Os04g0497600 – OSJNBa0067K08.18 protein, Oryza sativa

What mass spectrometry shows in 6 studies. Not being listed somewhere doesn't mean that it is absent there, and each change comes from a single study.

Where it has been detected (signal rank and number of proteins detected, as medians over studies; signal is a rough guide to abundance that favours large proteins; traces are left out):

- shoot | no. 1700 of 4300 (1 study)
- shoot (Oryza sativa with Rhizoctonia solani) | no. 1900 of 4300 (1 study)
- seedling | no. 2300 of 4200 (1 study)
- leaf | no. 3700 of 7700 (4 studies, 3000 to 5500)
- seed | no. 3500 of 6000 (1 study)

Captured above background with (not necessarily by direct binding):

- pull-downs from native extracts of 2-week-old rice seedlings | pull-down from GPX1-overexpressing line vs wild type | 4.9-fold (n=3)